# Sterile alpha motif domain-containing protein 11 (Samd11) in Mus musculus [Q1RNF8]

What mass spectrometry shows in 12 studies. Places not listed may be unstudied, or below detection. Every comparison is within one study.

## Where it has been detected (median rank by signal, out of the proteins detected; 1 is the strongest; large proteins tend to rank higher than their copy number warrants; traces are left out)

  retina — no. 1600 of 4600 (8 studies, middle half 1300 to 1700)
  neural retina — no. 2500 of 6200 (2 studies, 1900 to 3000)

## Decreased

  rd10 (vehicle-treated) vs normal C57BL/6J [neural retina of mice at postnatal day 18]: 1.7× (n=4)
  homozygous Gpatch11 exon 4 deletion mutant vs wild type [retina of Gpatch11 wild-type and mutant mice, total lysate (input)]: 2.3× (n=4)

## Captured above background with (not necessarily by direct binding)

  anti-DDX41 pull-down from wild-type vs IgG control pull-down [anti-DDX41 or IgG immunoprecipitates from mouse retina]: 7.3× (n=4)

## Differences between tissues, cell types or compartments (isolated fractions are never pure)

  outer nuclear layer vs photoreceptor segments, in control mice [Mus musculus]: 4.7× higher (n=6)